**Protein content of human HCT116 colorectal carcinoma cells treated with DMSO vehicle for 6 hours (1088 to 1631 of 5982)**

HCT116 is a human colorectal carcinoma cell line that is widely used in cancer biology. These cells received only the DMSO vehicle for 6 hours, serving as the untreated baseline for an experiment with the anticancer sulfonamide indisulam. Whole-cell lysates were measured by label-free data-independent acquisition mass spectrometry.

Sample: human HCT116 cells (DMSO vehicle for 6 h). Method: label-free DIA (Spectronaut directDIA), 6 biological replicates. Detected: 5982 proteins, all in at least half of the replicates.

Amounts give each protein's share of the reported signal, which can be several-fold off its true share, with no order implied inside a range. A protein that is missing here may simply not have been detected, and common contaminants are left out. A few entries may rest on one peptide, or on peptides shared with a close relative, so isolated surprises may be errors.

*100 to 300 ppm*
AAMP; ABHD14B; ACO1; ACO2; ACOT13; ACOT9; ACTL6A; ADSL.
ADSS2; AFG3L2; AGPS; AK3; AK4; AKR1A1; AKR7A2; ALDH1B1.
ALDH2; ALDH3A2; ALDH7A1; ANKS1B; ANP32E; AP1G1; AP1M2; AP2A1.
AP2B1; AP2M1; AP3B1; ARGLU1; ARHGAP1; ARHGEF1; ARL3; ARL8A.
ARPC2; ARPP19; ATAD1; ATG3; ATL3; ATP5F1E/ATP5F1EP2; ATP5MF; ATP5MK.
ATP5PB; ATP6V0D1; ATP6V1A; ATP6V1B2; ATXN10; ATXN7L3B; BAG3; BAG6.
BCCIP; BRIX1; BYSL; C11orf98; C1orf122; CA2; CAPG; CARHSP1.
CARS1; CAT; CBX5; CCDC6; CD151; CD2BP2; CDC123; CDC5L.
CDCP1; CDK11B; CDK2; CDK5RAP3; CERS2; CFL2; CHAF1A; CHCHD1.
CHD4; CHORDC1; CIAO1; CISD2; CKAP5; CKMT1A; CLINT1; CLTB.
CLUH; CMC1; CMPK1; CNP; COASY; COLGALT1; COMT; COPG2.
COPS2; COPS3; COPS4; COX17; COX6C; COX7B; CPNE1; CPSF2.
CPSF6; CPT1A; CRK; CRKL; CRTAP; CSRP1; CSTF2; CTNNB1.
CTSZ; CUL3; CUL4B; CYC1; CYSTM1; CZIB; DAD1; DAZAP1.
DDX19A; DDX54; DECR1; DFFA; DHX30; DKC1; DNAJA3; DNAJB6.
DNAJC7; DNM2; DNMT1; DNPEP; DNPH1; DPM1; DPM3; DPP3.
DPYSL2; DR1; DSG2; DYNC1LI1; DYNLRB1; ECE1; EDC4; EGFR.
EHD1; EIF2A; EIF3J; ELAC2; EMG1; EML2; ENY2; EPS8L2.
ERLIN1; ESYT1; ETHE1; EXOC5; EXOSC9; FAM98B; FARSA; FBXO2.
FHL2; FKBP2; FLII; GAA; GAMT; GAPVD1; GATD3; GCLC.
GFM1; GFPT2; GGCT; GGH; GLG1; GMPPB; GNAI3; GNL1.
GNL2; GORASP2; GPS1; GSN; GSPT1; GSTK1; GTF2A1; GTF2B.
GTF2F2; GTF2I; H1-10; H1-2; HDAC2; HDGFL2; HEBP1; HEXIM1.
HGS; HIRIP3; HK1; HK2; HMGCS1; HMGN1; HMOX2; HNRNPUL1.
HSDL2; HYPK; IDH2; ILKAP; IPO4; ISOC1; ITGA6; ITGB4.
ITPA; KIF2A; KIF2C; KLC1; KLC4; KPNA1; KPNA6; KTN1.
LACTB2; LAD1; LARP1; LARP4; LARP4B; LIN7A; LIN7C; LRBA.
LRRC47; LRRFIP1; LRRK1; LUC7L3; LYAR; LYPLA1; MACROD1; MAD2L1.
MAOB; MDN1; ME2; MESD; METAP1; MLEC; MOGS; MRPL1.
MRPL15; MRPL23; MRPL24; MRPL3; MRPL37; MRPL38; MRPL44; MRPL45.
MRPL53; MRPL54; MRPL9; MRPS16; MRPS18B; MRPS22; MSI2; MT-ND2.
MYO1B; NAA10; NAA50; NAE1; NCBP1; NDUFA2; NDUFA5; NDUFB3.
NDUFB8; NDUFB9; NDUFC2; NDUFS1; NDUFS2; NDUFV1; NENF; NHLRC2.
NHP2; NIBAN2; NIPSNAP2; NIT2; NMT1; NOB1; NOC2L; NOC3L.
NOL11; NRAS; NRDC; NT5DC1; NT5E; NUCB1; NUDCD1; NUDCD2.
NUFIP2; NUP107; NUP155; NUP160; NUP210; NUP50; NUP54; NUP58.
NUP62; NUP98; NUTF2; OGA; OGDH; OTUB1; OTUD6B; OXSR1.
PACSIN2; PAFAH1B1; PAFAH1B2; PAXX; PBDC1; PBK; PDCD11; PDCD5.
PDCL3; PDHB; PDP1; PDS5A; PFDN1; PFKL; PFKM; PGLS.
PGM1; PGM2; PGM3; PGP; PHLDA2; PHPT1; PI4KA; PIN1.
PIP4K2C; PITPNB; PLOD1; PLOD3; PLPBP; PLS1; PMM2; PNN.
PNP; PNPO; POLDIP2; POLR1C; POLR1D; POLR2E; POLR2H; POMP.
POP1; POR; PPIL1; PPIL3; PPP1CB; PPP3R1; PPP4C; PPP5C.
PREP; PRPF3; PRPF4; PRPF6; PRPS2; PRRC1; PRRC2C; PSMB3.
PSMC6; PSMD12; PSMD14; PSMD5; PSMD9; PTCD3; PTGES2; PTPA.
PTPN11; PUM3; PYCR2; PYGB; RAB10; RAB18; RAB1A; RAB2A.
RAB5B; RAB5C; RAB6A; RAC1; RANBP2; RAPGEF4; RAVER1; RBM12.
RBM15B; RBM25; RBM28; RBM3; RBM4B; RBX1; RCL1; REEP6.
RELA; RHEB; RHOG; RMDN1; RPA1; RPF2; RPRD1B; RPS29.
RRM1; RRP12; RRP1B; RSL24D1; RTCB; RTN3; SAE1; SAMM50.
SAR1A; SART3; SCP2; SCRN1; SDHA; SEC13; SEC22B; SEC31A.
SEC61A1; SEPTIN3; SERPINB5; SERPINB6; SF3A2; SF3B4; SH3BGRL; SH3KBP1.
SHMT1; SKIC8; SLC16A3; SLC25A4; SLC38A2; SLC7A5; SLIT1; SMARCC1.
SMARCE1; SMC4; SMIM15; SMNDC1; SMU1; SNCG; SNRNP40; SNRPA.
SNRPE; SNW1; SNX1; SNX3; SNX6; SOD2; SON; SPR.
SPTBN1; SRRM1; SRRT; SRSF10; SRSF11; SRSF5; STAT1; STX7.
SUCLG1; SUMO1; SUMO2; SYNGR2; SYPL1; TARDBP; TBCB; TCERG1.
TCF25; TCOF1; TECR; THOC3; TIAL1; TMA16; TMED4; TMED5.
TMED7; TMEM123; TOP1MT; TOP2A; TOR3A; TRIP10; TRMT1; TRMT10C.
TSFM; TSR1; TSTD1; TUBA4A; TUBG1; TWF1; TYMP; TYMS.
UBA6; UBAP2L; UBE2C; UBE2K; UBE2Q2; UBE2S; UBE2Z; UBLCP1.
UBXN1; UFD1; UFL1; UFM1; UGGT1; UHRF1; UMPS; USO1.
USP10; USP11; USP7; VPS25; VPS26A; VPS29; VTA1; WDR12.
WDR18; WDR3; WDR36; WDR43; WDR5; WDR74; WDR75; YKT6.
YTHDF3; YY1; ZC3H15; ZNRD2.

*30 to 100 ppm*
CHERP; CHP1; CLPP; CPSF1; DHFR; F11R; FDPS; GBE1; GTF2F1; HADH; MIX23.
MRPS30; MTA2; NCKAP1; NDRG1; NDUFB5; NFKB2; OGFR; P4HA1; PARN; POMK; PTPN1.
RO60; SCAMP3; SCARB1; TRA2A; UBE2E3/UBE2E2; XPO5.